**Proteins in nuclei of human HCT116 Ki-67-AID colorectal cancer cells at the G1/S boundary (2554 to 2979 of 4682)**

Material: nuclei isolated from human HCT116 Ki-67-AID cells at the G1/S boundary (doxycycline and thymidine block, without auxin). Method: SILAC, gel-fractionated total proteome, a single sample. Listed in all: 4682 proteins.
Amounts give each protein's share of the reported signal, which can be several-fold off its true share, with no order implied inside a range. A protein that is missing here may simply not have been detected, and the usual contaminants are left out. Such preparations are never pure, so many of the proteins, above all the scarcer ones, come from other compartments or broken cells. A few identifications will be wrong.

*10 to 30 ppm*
4-aminobutyrate aminotransferase, mitochondrial (ABAT); Monoacylglycerol lipase ABHD6 (ABHD6); Activator of basal transcription 1 (ABT1); Isobutyryl-CoA dehydrogenase, mitochondrial (ACAD8); Cytoplasmic aconitate hydratase (ACO1); Cytosolic acyl coenzyme A thioester hydrolase (ACOT7); Low molecular weight phosphotyrosine protein phosphatase (ACP1); Actin-related protein 5 (ACTR5); Actin-related protein 6 (ACTR6); Disintegrin and metalloproteinase domain-containing protein 17 (ADAM17); Arf-GAP domain and FG repeat-containing protein 1 (AGFG1); 1-acyl-sn-glycerol-3-phosphate acyltransferase alpha (AGPAT1); 1-acyl-sn-glycerol-3-phosphate acyltransferase beta (AGPAT2); Activator of 90 kDa heat shock protein ATPase homolog 1 (AHSA1); Ferroptosis suppressor protein 1 (AIFM2); AFG2-interacting ribosome maturation factor (AIRIM); Aldo-keto reductase family 1 member A1 (AKR1A1); Dol-P-Man:Man(5)GlcNAc(2)-PP-Dol alpha-1,3-mannosyltransferase (ALG3); Dolichyl-phosphate beta-glucosyltransferase (ALG5); Alpha-1,2-mannosyltransferase ALG9 (ALG9); Ankyrin-3 (ANK3); Acidic leucine-rich nuclear phosphoprotein 32 family member E (ANP32E).
AP-3 complex subunit mu-1 (AP3M1); ADP-ribosylation factor 4 (ARF4); ADP-ribosylation factor GTPase-activating protein 2 (ARFGAP2); Arfaptin-2 (ARFIP2); Rho GTPase-activating protein 1 (ARHGAP1); Rho guanine nucleotide exchange factor 1 (ARHGEF1); Rho guanine nucleotide exchange factor 11 (ARHGEF11); ADP-ribosylation factor-like protein 2 (ARL2); Actin-related protein 2/3 complex subunit 5 (ARPC5); Acid ceramidase (ASAH1); Serine-protein kinase ATM (ATM); Polyamine-transporting ATPase 13A3 (ATP13A3); Sarcoplasmic/endoplasmic reticulum calcium ATPase 3 (ATP2A3); ATP synthase F(0) complex subunit g, mitochondrial (ATP5MG); V-type proton ATPase 116 kDa subunit a 2 (ATP6V0A2); Ataxin-2-like protein (ATXN2L); Aurora kinase B (AURKB); Bcl-2 homologous antagonist/killer (BAK1); Bridge-like lipid transfer protein family member 1 (BLTP1); Serine hydrolase BPHL (BPHL); 3'(2'),5'-bisphosphate nucleotidase 1 (BPNT1); Breast cancer metastasis-suppressor 1 (BRMS1).
eIF5-mimic protein 1 (BZW2); Uncharacterized protein C6orf136 (C6orf136); Splicing factor Cactin (CACTIN); Soluble calcium-activated nucleotidase 1 (CANT1); Chromobox protein homolog 5 (CBX5); Coiled-coil domain-containing protein 22 (CCDC22); Cyclin-H (CCNH); CD2-associated protein (CD2AP); CD63 antigen (CD63); Serine/threonine-protein kinase MRCK alpha (CDC42BPA); Borealin (CDCA8); Cyclin-dependent kinase 11A (CDK11A/CDK11B); Phosphatidate cytidylyltransferase 1 (CDS1); Centromere protein K (CENPK); Centromere protein M (CENPM); Chromodomain-helicase-DNA-binding protein 1 (CHD1); Chromodomain-helicase-DNA-binding protein 1-like (CHD1L); Charged multivesicular body protein 1a (CHMP1A); Charged multivesicular body protein 4b (CHMP4B); Chromosome transmission fidelity protein 18 homolog (CHTF18); Chromatin target of PRMT1 protein (CHTOP); Calcium and integrin-binding protein 1 (CIB1).
Chloride intracellular channel protein 4 (CLIC4); Battenin (CLN3); Ceroid-lipofuscinosis neuronal protein 6 (CLN6); Metal transporter CNNM2 (CNNM2); CCR4-NOT transcription complex subunit 7 (CNOT7); Protein canopy homolog 3 (CNPY3); Conserved oligomeric Golgi complex subunit 1 (COG1); Conserved oligomeric Golgi complex subunit 8 (COG8); COMM domain-containing protein 3 (COMMD3); COP9 signalosome complex subunit 4 (COPS4); Ubiquinone biosynthesis O-methyltransferase, mitochondrial (COQ3); Copine-7 (CPNE7); Casein kinase I isoform delta (CSNK1D/CSNK1E); Carboxy-terminal domain RNA polymerase II polypeptide A small phosphatase 1 (CTDSP1); Dipeptidyl peptidase 1 (CTSC); Cullin-2 (CUL2); Drebrin-like protein (DBNL); DDB1- and CUL4-associated factor 1 (DCAF1); Protocadherin-23 (DCHS2); Probable ATP-dependent RNA helicase DDX20 (DDX20); Dehydrogenase/reductase SDR family member 7B (DHRS7B); ATP synthase subunit s, mitochondrial (DMAC2L).
DnaJ homolog subfamily B member 1 (DNAJB1); DnaJ homolog subfamily C member 1 (DNAJC1); Dedicator of cytokinesis protein 1 (DOCK1); Dihydropyrimidinase-related protein 2 (DPYSL2); Dystonin (DST); Destrin (DSTN); Proteasome adapter and scaffold protein ECM29 (ECPAS); Enhancer of mRNA-decapping protein 3 (EDC3); Eukaryotic translation elongation factor 1 epsilon-1 (EEF1E1); Histone-lysine N-methyltransferase EHMT2 (EHMT2); Eukaryotic translation initiation factor 2A (EIF2A); Eukaryotic translation initiation factor 4E type 2 (EIF4E2); Eukaryotic translation initiation factor 5 (EIF5); Very long chain fatty acid elongase 1 (ELOVL1); ER membrane protein complex subunit 8 (EMC8); Gamma-enolase (ENO2); Ectonucleoside triphosphate diphosphohydrolase 2 (ENTPD2); EGF domain-specific O-linked N-acetylglucosamine transferase (EOGT); Epsin-3 (EPN3); Epidermal growth factor receptor kinase substrate 8-like protein 1 (EPS8L1); Epidermal growth factor receptor kinase substrate 8-like protein 2 (EPS8L2); S-formylglutathione hydrolase (ESD).
Exocyst complex component 1 (EXOC1); Exocyst complex component 6B (EXOC6B); Nuclease EXOG, mitochondrial (EXOG); Exosome complex component CSL4 (EXOSC1); Serine protease FAM111A (FAM111A); Protein FAM162A (FAM162A); Fanconi anemia group D2 protein (FANCD2); FERM, ARHGEF and pleckstrin domain-containing protein 2 (FARP2); FAST kinase domain-containing protein 1, mitochondrial (FASTKD1); Fermitin family homolog 1 (FERMT1); Fermitin family homolog 2 (FERMT2); Peptidyl-prolyl cis-trans isomerase FKBP3 (FKBP3); Peptidyl-prolyl cis-trans isomerase FKBP9 (FKBP9); Fibronectin type III domain-containing protein 3B (FNDC3B); Ferritin light chain (FTL); Alpha-(1,6)-fucosyltransferase (FUT8); Glucose-6-phosphatase 3 (G6PC3); GA-binding protein alpha chain (GABPA); Cyclin-G-associated kinase (GAK); Polypeptide N-acetylgalactosaminyltransferase 1 (GALNT1); Glutamine amidotransferase-like class 1 domain-containing protein 1 (GATD1); 1,4-alpha-glucan-branching enzyme (GBE1).
Gem-associated protein 4 (GEMIN4); ATPase GET3 (GET3); Vitamin K-dependent gamma-carboxylase (GGCX); GH3 domain-containing protein (GHDC); Golgi-associated plant pathogenesis-related protein 1 (GLIPR2); Glyoxalase domain-containing protein 4 (GLOD4); Golgin subfamily A member 1 (GOLGA1); Golgin subfamily A member 5 (GOLGA5); Golgin subfamily A member 7 (GOLGA7); Glycerol-3-phosphate acyltransferase 1, mitochondrial (GPAM); Glycerol-3-phosphate acyltransferase 4 (GPAT4); Growth factor receptor-bound protein 7 (GRB7); Eukaryotic peptide chain release factor GTP-binding subunit ERF3A (GSPT1); General transcription factor IIE subunit 1 (GTF2E1); General transcription factor IIH subunit 2-like protein (GTF2H2C/GTF2H2); General transcription factor IIH subunit 3 (GTF2H3); Translation factor GUF1, mitochondrial (GUF1); 2-hydroxyacyl-CoA lyase 1 (HACL1); E3 ubiquitin-protein ligase HECTD1 (HECTD1); HIG1 domain family member 1A, mitochondrial (HIGD1A); HIG1 domain family member 2A, mitochondrial (HIGD2A); Hypoxanthine-guanine phosphoribosyltransferase (HPRT1).
Hsp70-binding protein 1 (HSPBP1); Hyaluronidase-2 (HYAL2); Insulin-degrading enzyme (IDE); Inhibitor of growth protein 5 (ING5); Integrator complex subunit 15 (INTS15); Integrator complex subunit 8 (INTS8); Importin-9 (IPO9); Pre-mRNA-splicing factor ISY1 homolog (ISY1); E3 ubiquitin-protein ligase Itchy homolog (ITCH); Integrin beta-5 (ITGB5); Transcription factor JunB (JUNB); Histone acetyltransferase KAT5 (KAT5); Keratinocyte differentiation factor 1 (KDF1); Lysine-specific demethylase 3B (KDM3B); Importin subunit alpha-5 (KPNA1); Protein KRI1 homolog (KRI1); Ladinin-1 (LAD1); Laminin subunit alpha-5 (LAMA5); Laminin subunit gamma-1 (LAMC1); Glutathione S-transferase LANCL1 (LANCL1); La-related protein 1 (LARP1); La-related protein 4 (LARP4).
La-related protein 7 (LARP7); LETM1 domain-containing protein 1 (LETMD1); Lon protease homolog 2, peroxisomal (LONP2); Lysophospholipid acyltransferase 5 (LPCAT3); Acyl-CoA:lysophosphatidylglycerol acyltransferase 1 (LPGAT1); Lipoma-preferred partner (LPP); Leucine-rich repeat and calponin homology domain-containing protein 4 (LRCH4); Ligand-dependent nuclear receptor-interacting factor 1 (LRIF1); Leucine-rich repeat-containing protein 57 (LRRC57); Large subunit GTPase 1 homolog (LSG1); U6 snRNA-associated Sm-like protein LSm2 (LSM2); Tyrosine-protein kinase Lyn (LYN); Mitotic spindle assembly checkpoint protein MAD1 (MAD1L1); Mitochondrial assembly of ribosomal large subunit protein 1 (MALSU1); Mannosyl-oligosaccharide 1,2-alpha-mannosidase IA (MAN1A1); Mannosyl-oligosaccharide 1,2-alpha-mannosidase IB (MAN1A2); Epididymis-specific alpha-mannosidase (MAN2B2); Microtubule-associated protein 1S (MAP1S); Mitogen-activated protein kinase kinase kinase kinase 4 (MAP4K4); Methionine adenosyltransferase 2 subunit beta (MAT2B); Methyl-CpG-binding domain protein 1 (MBD1); NADP-dependent malic enzyme (ME1).
Mediator of RNA polymerase II transcription subunit 15 (MED15); Mediator of RNA polymerase II transcription subunit 30 (MED30); Mediator of RNA polymerase II transcription subunit 7 (MED7); Melanotransferrin (MELTF); Microfibrillar-associated protein 1 (MFAP1); Molybdate-anion transporter (MFSD5); Melanoma inhibitory activity protein 2 (MIA2); [F-actin]-monooxygenase MICAL2 (MICAL2/MICAL3); ER membrane protein complex subunit 5 (MMGT1); Molybdenum cofactor biosynthesis protein 1 (MOCS1); Large ribosomal subunit protein bL20m (MRPL20); Large ribosomal subunit protein bL28m (MRPL28); Large ribosomal subunit protein mL41 (MRPL41); Small ribosomal subunit protein uS11m (MRPS11); Small ribosomal subunit protein bS6m (MRPS6); Magnesium transporter MRS2 homolog, mitochondrial (MRS2); NADH-ubiquinone oxidoreductase chain 2 (MT-ND2); Transcription termination factor 4, mitochondrial (MTERF4); Mitochondrial fission regulator 1-like (MTFR1L); Translation initiation factor IF-3, mitochondrial (MTIF3); 5-taurinomethyluridine-[tRNA] synthase subunit MTO1, mitochondrial (MTO1); Peptide chain release factor 1, mitochondrial (MTRF1).
Metaxin-3 (MTX3); Myeloid-derived growth factor (MYDGF); Unconventional myosin-Ie (MYO1E); Alpha-N-acetylglucosaminidase (NAGLU); N-acetylneuraminate-9-phosphate synthase (NANS); Condensin complex subunit 1 (NCAPD2); Condensin-2 complex subunit D3 (NCAPD3); NADH dehydrogenase [ubiquinone] 1 alpha subcomplex subunit 11 (NDUFA11); NADH dehydrogenase [ubiquinone] 1 alpha subcomplex subunit 2 (NDUFA2); NADH dehydrogenase [ubiquinone] 1 alpha subcomplex subunit 6 (NDUFA6); NADH dehydrogenase [ubiquinone] 1 alpha subcomplex assembly factor 2 (NDUFAF2); NADH dehydrogenase (ubiquinone) complex I, assembly factor 6 (NDUFAF6); Protein arginine methyltransferase NDUFAF7, mitochondrial (NDUFAF7); NADH dehydrogenase [ubiquinone] 1 beta subcomplex subunit 4 (NDUFB4); NADH dehydrogenase [ubiquinone] 1 beta subcomplex subunit 5, mitochondrial (NDUFB5); NADH dehydrogenase [ubiquinone] iron-sulfur protein 4, mitochondrial (NDUFS4); Nectin-2 (NECTIN2); Sialidase-1 (NEU1); Nuclear factor NF-kappa-B p100 subunit (NFKB2); NF-X1-type zinc finger protein NFXL1 (NFXL1); Deaminated glutathione amidase (NIT1); 60S ribosomal export protein NMD3 (NMD3).
H/ACA ribonucleoprotein complex subunit 3 (NOP10); Neuroplastin (NPTN); COUP transcription factor 2 (NR2F2/NR2F1); Non-structural maintenance of chromosomes element 1 homolog (NSMCE1); Cytosolic purine 5'-nucleotidase (NT5C2); Cytosolic 5'-nucleotidase 3A (NT5C3A); N-terminal Xaa-Pro-Lys N-methyltransferase 1 (NTMT1); Nuclear valosin-containing protein-like (NVL); Protein O-GlcNAcase (OGA); Oxysterol-binding protein-related protein 5 (OSBPL5); Oxysterol-binding protein-related protein 9 (OSBPL9); tRNA N6-adenosine threonylcarbamoyltransferase, mitochondrial (OSGEPL1); Prolyl 3-hydroxylase 1 (P3H1); Transmembrane prolyl 4-hydroxylase (P4HTM); Proton-activated chloride channel (PACC1); RNA polymerase II-associated factor 1 homolog (PAF1); 28 kDa heat- and acid-stable phosphoprotein (PDAP1); Myomegalin (PDE4DIP); Peroxisomal trans-2-enoyl-CoA reductase (PECR); p53 apoptosis effector related to PMP-22 (PERP); Peroxisomal membrane protein PEX16 (PEX16); Prefoldin subunit 2 (PFDN2).
Prefoldin subunit 4 (PFDN4); 6-phosphogluconolactonase (PGLS); Phosphoacetylglucosamine mutase (PGM3); Polyhomeotic-like protein 3 (PHC3); Lysine-specific demethylase PHF2 (PHF2); PHD finger protein 6 (PHF6); GPI ethanolamine phosphate transferase 2, catalytic subunit (PIGG); Phosphatidylinositol 4-phosphate 3-kinase C2 domain-containing subunit alpha (PIK3C2A); Peptidyl-prolyl cis-trans isomerase NIMA-interacting 1 (PIN1); Urokinase-type plasminogen activator (PLAU); Phospholipid phosphatase 2 (PLPP2); Plexin-A3 (PLXNA3); Protein PML (PML); Purine nucleoside phosphorylase (PNP); DNA-directed RNA polymerase III subunit RPC1 (POLR3A); Protein phosphatase 1D (PPM1D); Serine/threonine-protein phosphatase 2A 55 kDa regulatory subunit B alpha isoform (PPP2R2A/PPP2R2D); Serine/threonine-protein phosphatase 2A 56 kDa regulatory subunit gamma isoform (PPP2R5C); Serine/threonine-protein phosphatase 2A 56 kDa regulatory subunit delta isoform (PPP2R5D); Calcineurin subunit B type 1 (PPP3R1); Serine/threonine-protein phosphatase 5 (PPP5C); Peptidylprolyl isomerase domain and WD repeat-containing protein 1 (PPWD1).
PRA1 family protein 2 (PRAF2); Protein regulator of cytokinesis 1 (PRC1); Protein kinase C iota type (PRKCI); Protein kinase C zeta type (PRKCZ); Protein arginine N-methyltransferase 5 (PRMT5); Major prion protein (PRNP); U4/U6 small nuclear ribonucleoprotein Prp3 (PRPF3); Presenilin-1 (PSEN1); Proteasome activator complex subunit 4 (PSME4); Prostaglandin E synthase (PTGES); Pumilio homolog 2 (PUM2); Periodic tryptophan protein 1 homolog (PWP1); Rab3 GTPase-activating protein catalytic subunit (RAB3GAP1); Ras-related protein Rab-9A (RAB9A); RNA binding protein fox-1 homolog 2 (RBFOX2/RBFOX3/RBFOX1); Splicing factor 45 (RBM17); Probable RNA-binding protein 19 (RBM19); RNA-binding protein 26 (RBM26); RNA-binding protein 45 (RBM45); RNA-binding protein 5 (RBM5); RNA exonuclease 4 (REXO4); Rho-related BTB domain-containing protein 3 (RHOBTB3).
RAD50-interacting protein 1 (RINT1); Rho-associated protein kinase 1 (ROCK1); Regulation of nuclear pre-mRNA domain-containing protein 1A (RPRD1A); Ras-responsive element-binding protein 1 (RREB1); Ribonucleoside-diphosphate reductase subunit M2 (RRM2); RUS family member 1 (RUSF1); Protein S100-A16 (S100A16); Histone deacetylase complex subunit SAP30 (SAP30); Splicing factor, arginine/serine-rich 19 (SCAF1); Secretory carrier-associated membrane protein 3 (SCAMP3); 45 kDa calcium-binding protein (SDF4); Protein transport protein Sec24A (SEC24A); Protein transport protein Sec24D (SEC24D); Protein transport protein Sec31A (SEC31A); SH3 domain-binding protein 4 (SH3BP4); Serine hydroxymethyltransferase, cytosolic (SHMT1); Leucine-rich repeat protein SHOC-2 (SHOC2); Sialate O-acetylesterase (SIAE); SID1 transmembrane family member 2 (SIDT2); NAD-dependent protein deacetylase sirtuin-3, mitochondrial (SIRT3); S-phase kinase-associated protein 1 (SKP1); Solute carrier family 12 member 7 (SLC12A7).
Sodium-dependent phosphate transporter 2 (SLC20A2); Mitochondrial carnitine/acylcarnitine carrier protein (SLC25A20); Mitochondrial S-adenosylmethionine carrier protein (SLC25A26); Mitochondrial basic amino acids transporter (SLC25A29); Solute carrier family 25 member 32 (SLC25A32); Long-chain fatty acid transport protein 6 (SLC27A6); SWI/SNF-related matrix-associated actin-dependent regulator of chromatin subfamily A member 2 (SMARCA2); SWI/SNF-related matrix-associated actin-dependent regulator of chromatin subfamily D member 1 (SMARCD1); Structural maintenance of chromosomes protein 6 (SMC6); Survival of motor neuron-related-splicing factor 30 (SMNDC1); E3 ubiquitin-protein ligase SMURF2 (SMURF2); Smad nuclear-interacting protein 1 (SNIP1); Sorting nexin-4 (SNX4); Kunitz-type protease inhibitor 1 (SPINT1); SPRY domain-containing protein 4 (SPRYD4); Serine/arginine repetitive matrix protein 1 (SRRM1); Suppressor of tumorigenicity 14 protein (ST14); Serine/threonine-protein kinase 24 (STK24); STE20/SPS1-related proline-alanine-rich protein kinase (STK39); Striatin (STRN); Syntaxin-10 (STX10); Syntaxin-5 (STX5).
Surfeit locus protein 6 (SURF6); Polycomb protein SUZ12 (SUZ12); Transcriptional adapter 1 (TADA1); TAF6-like RNA polymerase II p300/CBP-associated factor-associated factor 65 kDa subunit 6L (TAF6L); Transaldolase (TALDO1); TATA-box-binding protein (TBP); Testis-expressed protein 264 (TEX264); THO complex subunit 3 (THOC3); THO complex subunit 7 (THOC7); Thymocyte nuclear protein 1 (THYN1); Complex I assembly factor TIMMDC1, mitochondrial (TIMMDC1); Voltage-gated chloride channel TMC4 (TMC4); Transmembrane protein 120B (TMEM120B); Transmembrane protein 245 (TMEM245); DGAT1/2-independent enzyme synthesizing storage lipids (TMEM68); TATA element modulatory factor (TMF1); Thiol S-methyltransferase TMT1B (TMT1B); Thioredoxin-related transmembrane protein 4 (TMX4); Target of Myb1 membrane trafficking protein (TOM1); Mitochondrial import receptor subunit TOM34 (TOMM34); Torsin-4A (TOR4A); Tumor protein D52 (TPD52).
Trafficking protein particle complex subunit 3 (TRAPPC3); Cdc42-interacting protein 4 (TRIP10); tRNA dimethylallyltransferase (TRIT1); Tumor susceptibility gene 101 protein (TSG101); Tetraspanin-14 (TSPAN14); Tetratricopeptide repeat protein 17 (TTC17); Tubulin alpha-1C chain (TUBA1C); Tubulin beta-2B chain (TUBB2B); Tubulin beta-4A chain (TUBB4A); Tubulin beta-6 chain (TUBB6); Twinfilin-1 (TWF1); Thioredoxin domain-containing protein 12 (TXNDC12); Thioredoxin-like protein 1 (TXNL1); Peroxisomal leader peptide-processing protease (TYSND1); Ubiquitin-like modifier-activating enzyme 5 (UBA5); Ubiquitin-like modifier-activating enzyme 6 (UBA6); Ubiquitin-conjugating enzyme E2 G2 (UBE2G2); Ubiquitin-conjugating enzyme E2 L3 (UBE2L3); Ubiquilin-4 (UBQLN4); E3 ubiquitin-protein ligase UBR5 (UBR5); Ubiquitin carboxyl-terminal hydrolase isozyme L5 (UCHL5); UDP-glucose 6-dehydrogenase (UGDH).
UDP-glucose:glycoprotein glucosyltransferase 2 (UGGT2); E3 ubiquitin-protein ligase UHRF2 (UHRF2); Protein unc-93 homolog B1 (UNC93B1); Ubiquitin carboxyl-terminal hydrolase 22 (USP22/USP27X); UDP-glucuronic acid decarboxylase 1 (UXS1); Vang-like protein 1 (VANGL1); Vitamin K epoxide reductase complex subunit 1 (VKORC1); Intermembrane lipid transfer protein VPS13A (VPS13A); Intermembrane lipid transfer protein VPS13B (VPS13B); Vacuolar protein sorting-associated protein 28 homolog (VPS28); VPS35 endosomal protein-sorting factor-like (VPS35L); Vacuolar protein sorting-associated protein 51 homolog (VPS51); WD repeat-containing protein 26 (WDR26); WD repeat domain phosphoinositide-interacting protein 3 (WDR45B); Xaa-Pro aminopeptidase 3 (XPNPEP3); Exportin-4 (XPO4); Solute carrier family 53 member 1 (XPR1); DNA repair protein XRCC4 (XRCC4); Protein YIPF2 (YIPF2); Protein YIPF4 (YIPF4); 14-3-3 protein beta/alpha (YWHAB); 14-3-3 protein eta (YWHAH).
Zinc finger and BTB domain-containing protein 7B (ZBTB7B); Zinc finger CCCH domain-containing protein 11A (ZC3H11A); Zinc finger CCCH domain-containing protein 15 (ZC3H15); Zinc finger CCHC domain-containing protein 8 (ZCCHC8); Zinc finger MYM-type protein 4 (ZMYM4); Zinc finger MYND domain-containing protein 11 (ZMYND11); Zinc finger protein 280C (ZNF280C); Cytoplasmic 60S subunit biogenesis factor ZNF622 (ZNF622).